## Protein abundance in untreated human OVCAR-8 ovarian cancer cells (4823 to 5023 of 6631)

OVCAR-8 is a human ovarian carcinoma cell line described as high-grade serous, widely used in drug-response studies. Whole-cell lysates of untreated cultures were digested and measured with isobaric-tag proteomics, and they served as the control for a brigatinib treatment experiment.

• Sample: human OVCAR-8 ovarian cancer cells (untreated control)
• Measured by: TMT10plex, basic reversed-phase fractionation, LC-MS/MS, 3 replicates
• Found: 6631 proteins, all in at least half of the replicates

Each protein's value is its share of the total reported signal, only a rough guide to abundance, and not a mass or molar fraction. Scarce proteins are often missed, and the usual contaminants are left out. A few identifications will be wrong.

| symbol | name | share (ppm) |
| --- | --- | --- |
| CBR4 | 3-oxoacyl-[acyl-carrier-protein] reductase | 24 |
| SEC61G | Protein transport protein Sec61 subunit gamma | 24 |
| TTC38 | Tetratricopeptide repeat protein 38 | 24 |
| TUBGCP5 | Gamma-tubulin complex component 5 | 24 |
| SHPK | Sedoheptulokinase | 24 |
| MAD2L2 | Mitotic spindle assembly checkpoint protein MAD2B | 24 |
| TIMMDC1 | Complex I assembly factor TIMMDC1, mitochondrial | 24 |
| CROCC | Rootletin | 24 |
| MIB1 | E3 ubiquitin-protein ligase MIB1 | 24 |
| STAT5B/STAT5A | Signal transducer and activator of transcription 5B | 24 |
| ARID2 | AT-rich interactive domain-containing protein 2 | 24 |
| IVNS1ABP | Influenza virus NS1A-binding protein | 24 |
| SLC30A1 | Proton-coupled zinc antiporter SLC30A1 | 24 |
| CEP43 | Centrosomal protein 43 | 24 |
| VPS37B | Vacuolar protein sorting-associated protein 37B | 24 |
| TMSB15B/TMSB15A | Thymosin beta-15B | 24 |
| JTB | Protein JTB | 24 |
| HSD17B8 | (3R)-3-hydroxyacyl-CoA dehydrogenase | 24 |
| RAD51AP1 | RAD51-associated protein 1 | 24 |
| GABARAP | Gamma-aminobutyric acid receptor-associated protein | 24 |
| METTL5 | rRNA N(6)-adenosine-methyltransferase METTL5 | 24 |
| MIGA1 | Mitoguardin 1 | 24 |
| C6orf89 | Bombesin receptor-activated protein C6orf89 | 23 |
| ZDHHC3 | Palmitoyltransferase ZDHHC3 | 23 |
| TRAPPC9 | Trafficking protein particle complex subunit 9 | 23 |
| SIRPA/SIRPG/SIRPB1 | Tyrosine-protein phosphatase non-receptor type substrate 1 | 23 |
| NDUFA6 | NADH dehydrogenase [ubiquinone] 1 alpha subcomplex subunit 6 | 23 |
| DCPS | m7GpppX diphosphatase | 23 |
| YRDC | Threonylcarbamoyl-AMP synthase | 23 |
| SLC27A2 | Long-chain fatty acid transport protein 2 | 23 |
| SPTBN2 | Spectrin beta chain, non-erythrocytic 2 | 23 |
| NMNAT1 | Nicotinamide/nicotinic acid mononucleotide adenylyltransferase 1 | 23 |
| STIL | SCL-interrupting locus protein | 23 |
| TOM1L1 | TOM1-like protein 1 | 23 |
| LSM6 | U6 snRNA-associated Sm-like protein LSm6 | 23 |
| CEP89 | Centrosomal protein of 89 kDa | 23 |
| USP33 | Ubiquitin carboxyl-terminal hydrolase 33 | 23 |
| TCF3 | Transcription factor E2-alpha | 23 |
| INSR/IGF1R | Insulin receptor | 23 |
| DNAJC5 | DnaJ homolog subfamily C member 5 | 23 |
| HLA-B | HLA class I histocompatibility antigen, B alpha chain | 23 |
| MLST8 | Target of rapamycin complex subunit LST8 | 23 |
| CFAP36 | Cilia- and flagella-associated protein 36 | 23 |
| HMGXB4 | HMG domain-containing protein 4 | 23 |
| HELZ | Probable helicase with zinc finger domain | 23 |
| TMEM126A | Transmembrane protein 126A | 23 |
| NCOA2 | Nuclear receptor coactivator 2 | 23 |
| LIN37 | Protein lin-37 homolog | 23 |
| INTS10 | Integrator complex subunit 10 | 23 |
| MAIP1 | m-AAA protease-interacting protein 1, mitochondrial | 23 |
| KDSR | 3-ketodihydrosphingosine reductase | 23 |
| SCAMP2 | Secretory carrier-associated membrane protein 2 | 23 |
| PTDSS2 | Phosphatidylserine synthase 2 | 23 |
| ADA | Adenosine deaminase | 23 |
| ELP4 | Elongator complex protein 4 | 23 |
| MSMO1 | Methylsterol monooxygenase 1 | 23 |
| MED29 | Mediator of RNA polymerase II transcription subunit 29 | 23 |
| LCLAT1 | Lysocardiolipin acyltransferase 1 | 23 |
| ADISSP | Adipose-secreted signaling protein | 23 |
| SATB1/SATB2 | DNA-binding protein SATB1 | 23 |
| NEK4 | Serine/threonine-protein kinase Nek4 | 23 |
| SHKBP1 | SH3KBP1-binding protein 1 | 23 |
| GPD1L/GPD1 | Glycerol-3-phosphate dehydrogenase 1-like protein | 23 |
| PDE4DIP | Myomegalin | 23 |
| NDUFB7 | NADH dehydrogenase [ubiquinone] 1 beta subcomplex subunit 7 | 23 |
| PRR11 | Proline-rich protein 11 | 23 |
| HOMER1 | Homer protein homolog 1 | 23 |
| PHACTR2 | Phosphatase and actin regulator 2 | 23 |
| PSPH | Phosphoserine phosphatase | 23 |
| SEC14L1/SEC14L5 | SEC14-like protein 1 | 23 |
| PRCP | Lysosomal Pro-X carboxypeptidase | 23 |
| CERS2 | Ceramide synthase 2 | 23 |
| SIN3B | Paired amphipathic helix protein Sin3b | 23 |
| DGAT1 | Diacylglycerol O-acyltransferase 1 | 23 |
| KANSL3 | KAT8 regulatory NSL complex subunit 3 | 23 |
| NDUFS6 | NADH dehydrogenase [ubiquinone] iron-sulfur protein 6, mitochondrial | 23 |
| SURF1 | Surfeit locus protein 1 | 23 |
| UBE2D3 | Ubiquitin-conjugating enzyme E2 D3 | 23 |
| KISS1 | Metastasis-suppressor KiSS-1 | 23 |
| IRS2 | Insulin receptor substrate 2 | 23 |
| MBD1 | Methyl-CpG-binding domain protein 1 | 23 |
| TAF7 | Transcription initiation factor TFIID subunit 7 | 23 |
| SLC30A7 | Zinc transporter 7 | 23 |
| TMUB2 | Transmembrane and ubiquitin-like domain-containing protein 2 | 23 |
| RNF181 | E3 ubiquitin-protein ligase RNF181 | 22 |
| MCM9 | DNA helicase MCM9 | 22 |
| ARL6IP1 | ADP-ribosylation factor-like protein 6-interacting protein 1 | 22 |
| POLE4 | DNA polymerase epsilon subunit 4 | 22 |
| TBC1D23 | TBC1 domain family member 23 | 22 |
| FCF1 | rRNA-processing protein FCF1 homolog | 22 |
| DENND4C | DENN domain-containing protein 4C | 22 |
| BAIAP2L2 | BAR/IMD domain-containing adapter protein 2-like 2 | 22 |
| XPC | DNA repair protein complementing XP-C cells | 22 |
| EOGT | EGF domain-specific O-linked N-acetylglucosamine transferase | 22 |
| MED30 | Mediator of RNA polymerase II transcription subunit 30 | 22 |
| DNAH8/DNAH5 | Dynein axonemal heavy chain 8 | 22 |
| ZNF706 | Zinc finger protein 706 | 22 |
| WAC | WW domain-containing adapter protein with coiled-coil | 22 |
| CCDC85B | Coiled-coil domain-containing protein 85B | 22 |
| RIOX2 | Ribosomal oxygenase 2 | 22 |
| SNAPC3 | snRNA-activating protein complex subunit 3 | 22 |
| TRMT11 | tRNA (guanine(10)-N(2))-methyltransferase TRMT11 | 22 |
| GATB | Glutamyl-tRNA(Gln) amidotransferase subunit B, mitochondrial | 22 |
| RAMAC | RNA guanine-N7 methyltransferase activating subunit | 22 |
| NR2C2 | Nuclear receptor subfamily 2 group C member 2 | 22 |
| NSMCE3 | Non-structural maintenance of chromosomes element 3 homolog | 22 |
| MRGBP | MRG/MORF4L-binding protein | 22 |
| EPN1/EPN3 | Epsin-1 | 22 |
| LRP1 | Prolow-density lipoprotein receptor-related protein 1 | 22 |
| COMMD6 | COMM domain-containing protein 6 | 22 |
| SZRD1 | SUZ RNA-binding domain-containing | 22 |
| TMEM126B | Complex I assembly factor TMEM126B, mitochondrial | 22 |
| WASHC2A | WASH complex subunit 2A | 22 |
| PDLIM3 | PDZ and LIM domain protein 3 | 22 |
| RCN3 | Reticulocalbin-3 | 22 |
| NAA16 | N-alpha-acetyltransferase 16, NatA auxiliary subunit | 22 |
| DDHD2 | Triacylglycerol hydrolase DDHD2 | 22 |
| PHKG2 | Phosphorylase b kinase gamma catalytic chain, liver/testis isoform | 22 |
| POC5 | Centrosomal protein POC5 | 22 |
| INPP1 | Inositol polyphosphate 1-phosphatase | 22 |
| PDLIM4 | PDZ and LIM domain protein 4 | 22 |
| MRPL58 | Large ribosomal subunit protein mL62 | 22 |
| CHM | Rab proteins geranylgeranyltransferase component A 1 | 22 |
| GGCX | Vitamin K-dependent gamma-carboxylase | 22 |
| GRIP2 | Glutamate receptor-interacting protein 2 | 22 |
| SRGAP2/SRGAP2B/SRGAP2C | SLIT-ROBO Rho GTPase-activating protein 2 | 22 |
| SCRN2 | Secernin-2 | 22 |
| TMEM256 | Transmembrane protein 256 | 22 |
| CIAO3 | Cytosolic iron-sulfur assembly component 3 | 22 |
| FGR/FYN | Tyrosine-protein kinase Fgr | 22 |
| CENPC | Centromere protein C | 22 |
| HMG20A | High mobility group protein 20A | 22 |
| EYA3 | Protein phosphatase EYA3 | 22 |
| GRK6/GRK5/GRK4 | G protein-coupled receptor kinase 6 | 22 |
| S100A16 | Protein S100-A16 | 22 |
| DIS3L | DIS3-like exonuclease 1 | 22 |
| REEP1 | Receptor expression-enhancing protein 1 | 22 |
| TASOR2 | Protein TASOR 2 | 22 |
| DNAJC30 | DnaJ homolog subfamily C member 30, mitochondrial | 22 |
| SNRPD1 | Small nuclear ribonucleoprotein Sm D1 | 22 |
| INTS5 | Integrator complex subunit 5 | 22 |
| NFATC2IP | NFATC2-interacting protein | 21 |
| RAP2A | Ras-related protein Rap-2a | 21 |
| HS1BP3 | HCLS1-binding protein 3 | 21 |
| PEX3 | Peroxisomal biogenesis factor 3 | 21 |
| RSL24D1 | Probable ribosome biogenesis protein RLP24 | 21 |
| NFX1 | Transcriptional repressor NF-X1 | 21 |
| RC3H1 | Roquin-1 | 21 |
| LRRC8A | Volume-regulated anion channel subunit LRRC8A | 21 |
| KATNAL2 | Katanin p60 ATPase-containing subunit A-like 2 | 21 |
| PCTP | Phosphatidylcholine transfer protein | 21 |
| RAB3D/RAB3C | Ras-related protein Rab-3D | 21 |
| CEP290 | Centrosomal protein of 290 kDa | 21 |
| MALSU1 | Mitochondrial assembly of ribosomal large subunit protein 1 | 21 |
| CEBPB | CCAAT/enhancer-binding protein beta | 21 |
| NRM | Nurim | 21 |
| TSEN34 | tRNA-splicing endonuclease subunit Sen34 | 21 |
| RMND1 | Required for meiotic nuclear division protein 1 homolog | 21 |
| TPD52L1 | Tumor protein D53 | 21 |
| SAMD4A | Protein Smaug homolog 1 | 21 |
| MYO1D | Unconventional myosin-Id | 21 |
| USP30 | Ubiquitin carboxyl-terminal hydrolase 30 | 21 |
| FOXK2 | Forkhead box protein K2 | 21 |
| DNAJC21 | DnaJ homolog subfamily C member 21 | 21 |
| MYL6B | Myosin light chain 6B | 21 |
| RAB27A | Ras-related protein Rab-27A | 21 |
| TBP/TBPL2 | TATA-box-binding protein | 21 |
| POMGNT1 | Protein O-linked-mannose beta-1,2-N-acetylglucosaminyltransferase 1 | 21 |
| FN3KRP | Ketosamine-3-kinase | 21 |
| STAT6 | Signal transducer and activator of transcription 6 | 21 |
| DPY30 | Protein dpy-30 homolog | 21 |
| DMXL2 | DmX-like protein 2 | 21 |
| GPN3 | GPN-loop GTPase 3 | 21 |
| SQLE | Squalene monooxygenase | 21 |
| NSMCE4A | Non-structural maintenance of chromosomes element 4 homolog A | 21 |
| ING1 | Inhibitor of growth protein 1 | 21 |
| KLHL7 | Kelch-like protein 7 | 21 |
| SUV39H2 | Histone-lysine N-methyltransferase SUV39H2 | 21 |
| PIBF1 | Progesterone-induced-blocking factor 1 | 21 |
| CCDC106 | Coiled-coil domain-containing protein 106 | 21 |
| AMMECR1L | AMMECR1-like protein | 21 |
| ARHGAP4 | Rho GTPase-activating protein 4 | 21 |
| MLLT10 | Protein AF-10 | 21 |
| CASP6 | Caspase-6 | 21 |
| WRAP53 | Telomerase Cajal body protein 1 | 21 |
| MICAL1 | [F-actin]-monooxygenase MICAL1 | 21 |
| TFB1M | Dimethyladenosine transferase 1, mitochondrial | 21 |
| PAXBP1 | PAX3- and PAX7-binding protein 1 | 21 |
| CEP131 | Centrosomal protein of 131 kDa | 21 |
| SIGMAR1 | Sigma non-opioid intracellular receptor 1 | 21 |
| CPD | Carboxypeptidase D | 21 |
| MTHFSD | Methenyltetrahydrofolate synthase domain-containing protein | 21 |
| GRAMD1A | Protein Aster-A | 21 |
| PTRH1 | Peptidyl-tRNA hydrolase | 21 |
| FBXL20 | F-box/LRR-repeat protein 20 | 21 |
| CLCN4/CLCN3/CLCN5 | H(+)/Cl(-) exchange transporter 4 | 21 |
| GXYLT1 | Glucoside xylosyltransferase 1 | 21 |
| TCP11L1 | T-complex protein 11-like protein 1 | 21 |
| UBE2D1/UBE2D4 | Ubiquitin-conjugating enzyme E2 D1 | 21 |
| ROBO1 | Roundabout homolog 1 | 21 |
| USP54 | Ubiquitin carboxyl-terminal hydrolase 54 | 21 |